# Melanocortin-2 receptor accessory protein (Mrap), Mus musculus

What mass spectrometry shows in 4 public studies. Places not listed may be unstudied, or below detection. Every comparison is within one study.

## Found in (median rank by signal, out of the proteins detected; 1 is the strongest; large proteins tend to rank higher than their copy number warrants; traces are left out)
- epididymal white adipose tissue  rank 4000 of 6700 (2 studies, 3200 to 4800)

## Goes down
- CGI-58 ASO vs control ASO, both on CDAHFD, in liver of mice fed a choline-deficient, L-amino acid-defined, high-fat diet: 2× (n=6)

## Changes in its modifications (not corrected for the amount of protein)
- S94 phosphorylation (Q9D159): Ybx1 shRNA knockdown vs non-targeting shRNA, in mouse Ba/F3 pro-B cells expressing JAK2 V617F: 2.2× higher (n=4)